# xkdM Phage-like element PBSX protein XkdM, Bacillus subtilis

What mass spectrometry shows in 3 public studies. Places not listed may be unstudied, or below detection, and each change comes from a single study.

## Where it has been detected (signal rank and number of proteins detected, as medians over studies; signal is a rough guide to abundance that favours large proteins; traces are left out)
* cultured cells [#920 of 1700 (1 study)]

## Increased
* Bacillus subtilis cultures grown in LB medium at 37 °C; 30 min at 54 °C vs before heat shock, wild type: quantified only in WT 30 min (n=3)
* Bacillus subtilis cultures grown in LB medium at 37 °C; 60 min at 54 °C vs before heat shock, wild type: quantified only in WT 60 min (n=3)
* Bacillus subtilis cultures grown in LB medium at 37 °C; 60 min at 54 °C vs before heat shock, ymcA deletion: 2x (n=3)
* Bacillus subtilis cultures grown in LB medium at 37 °C; ymcA deletion vs wild type, before heat shock: quantified only in ymcA 0 min (n=3)
* pellicle biofilm of Bacillus subtilis NCIB 3610; 32 h vs 8 h of biofilm growth: 14x (n=3)